**LOC107051471 (FERM domain containing kindlin 3), Gallus gallus [A0A8V0X5F9]**

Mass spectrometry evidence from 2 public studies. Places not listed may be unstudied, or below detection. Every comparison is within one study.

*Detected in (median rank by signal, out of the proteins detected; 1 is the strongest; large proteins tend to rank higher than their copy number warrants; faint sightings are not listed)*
- DT40 cells: rank 720 of 4100 (1 study)
- liver: rank 3200 of 5300 (1 study)

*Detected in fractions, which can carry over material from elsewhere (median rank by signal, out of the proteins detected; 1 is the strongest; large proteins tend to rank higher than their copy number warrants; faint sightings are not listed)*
- DT40 cells, chromatin: rank 470 of 4200 (1 study)